## Plasmodium falciparum PF3D7_0703700 (Uncharacterized protein)

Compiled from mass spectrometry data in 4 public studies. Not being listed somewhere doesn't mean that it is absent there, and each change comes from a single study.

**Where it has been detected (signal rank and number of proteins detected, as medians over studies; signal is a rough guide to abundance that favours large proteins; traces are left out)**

asexual blood stage (Plasmodium falciparum with Homo sapiens) [rank 870 of 5900 (1 study)]
cultured cells (Plasmodium falciparum with Homo sapiens) [rank 1000 of 2600 (1 study)]
cultured cells [rank 2300 of 3600 (1 study)]
gametocytes [rank 2600 of 4300 (1 study)]

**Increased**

DPL deletion vs wild type, day 6 [Plasmodium falciparum IGP2 gametocytes in cultured human red blood cells]: 1.8x (n=4)
DPL deletion vs wild type, day 12 [Plasmodium falciparum IGP2 gametocytes in cultured human red blood cells]: 1.7x (n=4)